# DOT6, Transcriptional regulatory protein DOT6, Saccharomyces cerevisiae [P40059]

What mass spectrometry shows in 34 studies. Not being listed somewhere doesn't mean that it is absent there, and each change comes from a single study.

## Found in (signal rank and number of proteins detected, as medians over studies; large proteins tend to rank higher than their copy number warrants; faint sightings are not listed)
cultured cells  #2000 of 3800 (26 studies, middle half 1500 to 2500)

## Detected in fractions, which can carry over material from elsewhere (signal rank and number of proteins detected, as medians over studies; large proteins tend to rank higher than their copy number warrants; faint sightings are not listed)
cultured cells, chromatin  #950 of 4600 (1 study)

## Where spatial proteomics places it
cytosol (UniProt gives nucleus)  yeast cells

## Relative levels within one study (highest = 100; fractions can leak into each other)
fractions of cultured cells: crude membranes 100, whole 91, carbonate-washed membranes 49, ER membranes, Rtn1 immunoisolation 35

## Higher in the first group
Saccharomyces cerevisiae cells | 2 h recovery vs YPE growth, wild type | 2.1-fold (n=3)
haploid Saccharomyces cerevisiae cells grown in SCD medium | antimycin A vs no antimycin A, 20 h glucose starvation | 2.7-fold (n=4)

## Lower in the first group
wild-type Saccharomyces cerevisiae cells grown in SCD medium | tunicamycin (4 h) vs untreated | 2.9-fold (n=4)
wild-type Saccharomyces cerevisiae cells grown in SCD medium | tunicamycin (4 h) vs untreated, in rpn4 deletion cells | 3.4-fold (n=4)
Saccharomyces cerevisiae cells grown in synthetic complete glucose medium | ups1Δ vs wild type | 2.2-fold (n=4)
chromatin fraction of alpha-factor G1-arrested Saccharomyces cerevisiae cells | Zeocin vs untreated, in wild-type cells | 1.7-fold (n=3)
Saccharomyces cerevisiae BY4741 rrp6 deletion cells vs Saccharomyces cerevisiae BY4741 wild-type cells | rrp6 deletion vs wild type, both naive | 2-fold (n=4)
Saccharomyces cerevisiae BY4741 cells | 2 h glycerol at 37°C vs glucose, wild type | 5-fold (n=4)
Saccharomyces cerevisiae cells | ethanol vs glucose as carbon source, wild type | 28-fold (n=4)
whole-cell lysates of W303 yeast expressing V5-Pdr3 | PSD1 overexpression import stress vs no stress | 1.6-fold (n=3)
haploid Saccharomyces cerevisiae cells grown in SCD medium | glucose starvation in SC medium for 1 h vs exponential growth in glucose medium | 1.5-fold (n=4)
haploid Saccharomyces cerevisiae cells grown in SCD medium | glucose starvation in SC medium for 20 h vs exponential growth in glucose medium | 2.7-fold (n=4)
haploid Saccharomyces cerevisiae cells grown in SCD medium | prior heat shock vs no heat shock, 20 h glucose starvation with antimycin A | 1.6-fold (n=4)

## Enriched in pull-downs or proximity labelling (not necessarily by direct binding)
TAP pull-downs from Saccharomyces cerevisiae BY4741 cells grown in YPD | Prp43-TAP pull-down vs untagged control pull-down | 4.3-fold (n=4)

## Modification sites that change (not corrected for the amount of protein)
S247 phosphorylation (P40059): Saccharomyces cerevisiae cells grown in synthetic dextrose complete medium | rapamycin for 1 h vs untreated, in npr1 deletion cells | 2.4-fold lower (n=3)
S247 phosphorylation (P40059): Saccharomyces cerevisiae cells grown in SD medium | PKA inhibitor vs untreated, in exponential growth | 3.4-fold lower (n=3)
S247 phosphorylation (P40059): Saccharomyces cerevisiae cells grown in SD medium | 8 days of starvation vs exponential growth, both untreated | quantified only in exponential untreated (n=3)
S247 phosphorylation (P40059): Saccharomyces cerevisiae cells grown in SD medium | heat shock vs exponential growth, both untreated | 3-fold lower (n=3)
S247 phosphorylation (P40059): Saccharomyces cerevisiae wild-type cells grown in synthetic dextrose complete medium | nitrogen starvation vs exponential growth, wild type | 1.5-fold lower (n=6)
S249 phosphorylation (P40059): Saccharomyces cerevisiae wild-type cells grown in synthetic dextrose complete medium | nitrogen starvation vs exponential growth, wild type | 4.4-fold lower (n=6)
S253 phosphorylation (P40059): Saccharomyces cerevisiae wild-type cells grown in synthetic dextrose complete medium | nitrogen starvation vs exponential growth, wild type | 3.3-fold lower (n=6)
S262 phosphorylation (P40059): Saccharomyces cerevisiae wild-type cells grown in synthetic dextrose complete medium | nitrogen starvation vs exponential growth, wild type | 8.8-fold lower (n=6)
S282 phosphorylation (P40059): Saccharomyces cerevisiae wild-type cells grown in synthetic dextrose complete medium | nitrogen starvation vs exponential growth, wild type | 5.4-fold higher (n=6)
S282 phosphorylation (P40059): Saccharomyces cerevisiae BY4741 cells | starvation vs exponential growth | quantified only in Exponential (n=2)
S297 phosphorylation (P40059): Saccharomyces cerevisiae cells grown in synthetic dextrose complete medium | rapamycin for 1 h vs untreated, in npr1 deletion cells | 1.8-fold higher (n=3)
S297 phosphorylation (P40059): Saccharomyces cerevisiae wild-type cells grown in synthetic dextrose complete medium | nitrogen starvation vs exponential growth, wild type | 2.1-fold lower (n=6)
S297 phosphorylation (P40059): Saccharomyces cerevisiae BY4741 cells | starvation vs exponential growth | quantified only in Exponential (n=2)
S313 phosphorylation (P40059): W303 Saccharomyces cerevisiae cells synchronized in G1 with alpha factor and released | nocodazole mitotic arrest (90 min) vs early S-phase (30 min) after release from G1 | 1.4-fold lower (n=3)
S313 phosphorylation (P40059): Saccharomyces cerevisiae wild-type cells grown in synthetic dextrose complete medium | nitrogen starvation vs exponential growth, wild type | 1.8-fold lower (n=6)
S318 phosphorylation (P40059): W303 Saccharomyces cerevisiae cells synchronized in G1 with alpha factor and released | nocodazole mitotic arrest (90 min) vs early S-phase (30 min) after release from G1 | 1.4-fold lower (n=3)
S318 phosphorylation (P40059): Saccharomyces cerevisiae BY4741 cells | starvation vs exponential growth | quantified only in Exponential (n=2)
S321 phosphorylation (P40059): Saccharomyces cerevisiae BY4741 cells | starvation vs exponential growth | quantified only in Exponential (n=2)
S322 phosphorylation (P40059): Saccharomyces cerevisiae BY4741 cells | starvation vs exponential growth | 24-fold lower (n=2)
S327 phosphorylation (P40059): Saccharomyces cerevisiae BY4741 cells | starvation vs exponential growth | quantified only in Exponential (n=2)
S368 phosphorylation (P40059): Saccharomyces cerevisiae cells grown in synthetic dextrose complete medium | rapamycin for 1 h vs untreated, in npr1 deletion cells | 2.5-fold lower (n=3)
S368 phosphorylation (P40059): Saccharomyces cerevisiae BY4741 cells | starvation vs exponential growth | 28-fold lower (n=2)
S423 phosphorylation (P40059): Saccharomyces cerevisiae cells grown in synthetic dextrose complete medium | rapamycin for 1 h vs untreated, in npr1 deletion cells | 1.9-fold lower (n=3)
S423 phosphorylation (P40059): Saccharomyces cerevisiae BY4741 cells | starvation vs exponential growth | 36-fold lower (n=2)
S425 phosphorylation (P40059): Saccharomyces cerevisiae BY4741 cells | starvation vs exponential growth | 12-fold lower (n=2)
S431 phosphorylation (P40059): Saccharomyces cerevisiae cells grown in synthetic dextrose complete medium | rapamycin for 1 h vs untreated, in npr1 deletion cells | 6.1-fold lower (n=3)
S431 phosphorylation (P40059): Saccharomyces cerevisiae wild-type cells grown in synthetic dextrose complete medium | nitrogen starvation vs exponential growth, wild type | 4.6-fold lower (n=6)
S456 phosphorylation (P40059): Saccharomyces cerevisiae cells grown in synthetic dextrose complete medium | rapamycin for 1 h vs untreated, in npr1 deletion cells | 2.7-fold lower (n=3)
S456 phosphorylation (P40059): Saccharomyces cerevisiae wild-type cells grown in synthetic dextrose complete medium | nitrogen starvation vs exponential growth, wild type | 1.7-fold lower (n=6)
S46 phosphorylation (P40059): Saccharomyces cerevisiae cells grown in synthetic dextrose complete medium | rapamycin for 1 h vs untreated, in npr1 deletion cells | 1.6-fold higher (n=3)
S487 phosphorylation (P40059): Saccharomyces cerevisiae cells grown in SD medium | PKA inhibitor vs untreated, in exponential growth | 2.2-fold lower (n=3)
S487 phosphorylation (P40059): Saccharomyces cerevisiae cells grown in SD medium | 8 days of starvation vs exponential growth, both untreated | quantified only in exponential untreated (n=3)
S487 phosphorylation (P40059): Saccharomyces cerevisiae cells grown in SD medium | heat shock vs exponential growth, both untreated | 2.1-fold higher (n=3)
S487 phosphorylation (P40059): Saccharomyces cerevisiae BY4741 cells | starvation vs exponential growth | quantified only in Exponential (n=2)
S491 phosphorylation (P40059): Saccharomyces cerevisiae cells grown in synthetic dextrose complete medium | rapamycin for 1 h vs untreated, in npr1 deletion cells | 2.5-fold lower (n=3)
S491 phosphorylation (P40059): Saccharomyces cerevisiae cells grown in SD medium | PKA inhibitor vs untreated, in exponential growth | 2-fold lower (n=3)
S491 phosphorylation (P40059): Saccharomyces cerevisiae cells grown in SD medium | 8 days of starvation vs exponential growth, both untreated | quantified only in exponential untreated (n=3)
S491 phosphorylation (P40059): Saccharomyces cerevisiae wild-type cells grown in synthetic dextrose complete medium | nitrogen starvation vs exponential growth, wild type | 3.8-fold lower (n=6)
S491 phosphorylation (P40059): Saccharomyces cerevisiae BY4741 cells | starvation vs exponential growth | quantified only in Exponential (n=2)
S517 phosphorylation (P40059): Saccharomyces cerevisiae wild-type cells grown in synthetic dextrose complete medium | nitrogen starvation vs exponential growth, wild type | 2.1-fold lower (n=6)
S551 phosphorylation (P40059): Saccharomyces cerevisiae wild-type cells grown in synthetic dextrose complete medium | nitrogen starvation vs exponential growth, wild type | 1.6-fold lower (n=6)
S553 phosphorylation (P40059): Saccharomyces cerevisiae cells grown in synthetic dextrose complete medium | rapamycin for 1 h vs untreated, in npr1 deletion cells | 4.4-fold lower (n=3)
S553 phosphorylation (P40059): Saccharomyces cerevisiae wild-type cells grown in synthetic dextrose complete medium | nitrogen starvation vs exponential growth, wild type | 5.4-fold lower (n=6)
S554 phosphorylation (P40059): Saccharomyces cerevisiae wild-type cells grown in synthetic dextrose complete medium | nitrogen starvation vs exponential growth, wild type | 2.8-fold lower (n=6)
S555 phosphorylation (P40059): Saccharomyces cerevisiae wild-type cells grown in synthetic dextrose complete medium | nitrogen starvation vs exponential growth, wild type | 1.7-fold lower (n=6)
S558 phosphorylation (P40059): Saccharomyces cerevisiae cells grown in synthetic dextrose complete medium | rapamycin for 1 h vs untreated, in npr1 deletion cells | 2.8-fold lower (n=3)
S563 phosphorylation (P40059): Saccharomyces cerevisiae BY4741 cells | starvation vs exponential growth | quantified only in Exponential (n=2)
S569 phosphorylation (P40059): Saccharomyces cerevisiae wild-type cells grown in synthetic dextrose complete medium | nitrogen starvation vs exponential growth, wild type | 2.1-fold higher (n=6)
S576 phosphorylation (P40059): Saccharomyces cerevisiae cells grown in synthetic dextrose complete medium | rapamycin for 1 h vs untreated, in npr1 deletion cells | 2.7-fold lower (n=3)
S580 phosphorylation (P40059): Saccharomyces cerevisiae wild-type cells grown in synthetic dextrose complete medium | nitrogen starvation vs exponential growth, wild type | 2.4-fold lower (n=6)
S590 phosphorylation (P40059): Saccharomyces cerevisiae cells grown in synthetic dextrose complete medium | rapamycin for 1 h vs untreated, in npr1 deletion cells | 2.1-fold lower (n=3)
S590 phosphorylation (P40059): Saccharomyces cerevisiae wild-type cells grown in synthetic dextrose complete medium | nitrogen starvation vs exponential growth, wild type | 1.7-fold lower (n=6)
S74 phosphorylation (P40059): Saccharomyces cerevisiae wild-type cells grown in synthetic dextrose complete medium | nitrogen starvation vs exponential growth, wild type | 1.6-fold lower (n=6)
T292 phosphorylation (P40059): Saccharomyces cerevisiae cells grown in synthetic dextrose complete medium | rapamycin for 1 h vs untreated, in npr1 deletion cells | 2.2-fold lower (n=3)
T293 phosphorylation (P40059): Saccharomyces cerevisiae wild-type cells grown in synthetic dextrose complete medium | nitrogen starvation vs exponential growth, wild type | 2.3-fold lower (n=6)
T489 phosphorylation (P40059): Saccharomyces cerevisiae wild-type cells grown in synthetic dextrose complete medium | nitrogen starvation vs exponential growth, wild type | 2.7-fold lower (n=6)
T510 phosphorylation (P40059): Saccharomyces cerevisiae wild-type cells grown in synthetic dextrose complete medium | nitrogen starvation vs exponential growth, wild type | 2.3-fold lower (n=6)
T511 phosphorylation (P40059): Saccharomyces cerevisiae wild-type cells grown in synthetic dextrose complete medium | nitrogen starvation vs exponential growth, wild type | 1.5-fold lower (n=6)
T602 phosphorylation (P40059): Saccharomyces cerevisiae cells grown in synthetic dextrose complete medium | rapamycin for 1 h vs untreated, in npr1 deletion cells | 1.8-fold higher (n=3)
T623 phosphorylation (P40059): Saccharomyces cerevisiae cells grown in synthetic dextrose complete medium | rapamycin for 1 h vs untreated, in npr1 deletion cells | 1.9-fold higher (n=3)
T623 phosphorylation (P40059): Saccharomyces cerevisiae wild-type cells grown in synthetic dextrose complete medium | nitrogen starvation vs exponential growth, wild type | 2-fold higher (n=6)